ZMO1699 (Exodeoxyribonuclease III Xth), Zymomonas mobilis

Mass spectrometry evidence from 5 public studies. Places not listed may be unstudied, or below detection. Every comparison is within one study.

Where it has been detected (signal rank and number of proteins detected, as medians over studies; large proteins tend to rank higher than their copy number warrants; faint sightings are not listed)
  cultured cells: #1000 of 1500 (5 studies, 920 to 1100)

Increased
  Zymomonas mobilis ZM4 cells grown in rich medium with glucose; aerobic vs anaerobic growth, rich medium, growth phase: 1.9x (n=3)
  Zymomonas mobilis ZM4 cells grown in rich medium with glucose; aerobic vs anaerobic growth, rich medium, stationary phase: 1.7x (n=3)

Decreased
  cell pellets of Zymomonas mobilis ZM4 expressing Caulobacter crescentus glycosyl hydrolase GH3; cellobiose-adapted growth vs glucose growth: 1.6x (n=3)
  cell pellets of Zymomonas mobilis ZM4 expressing Caulobacter crescentus glycosyl hydrolase GH3; sucrose-adapted growth vs glucose growth: 1.6x (n=3)
  Zymomonas mobilis ZM4 cultures grown anaerobically; 0.8 M ethanol vs untreated minimal medium: 1.6x (n=3)